# DKFZp686M24218 – Uncharacterized protein DKFZp686M24218, Homo sapiens [Q6MZX7]

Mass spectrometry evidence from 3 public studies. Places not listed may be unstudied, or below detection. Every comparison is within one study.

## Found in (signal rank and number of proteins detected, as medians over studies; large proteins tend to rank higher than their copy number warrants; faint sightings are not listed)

* kidney perfusate	#29 of 310 (1 study)
* craniopharyngioma	#780 of 5300 (1 study)

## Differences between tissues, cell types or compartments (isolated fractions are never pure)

* blood vessels vs alveoli — laser-microdissected formalin-fixed paraffin-embedded lung sections from people with idiopathic pulmonary fibrosis — 2x higher (n=3)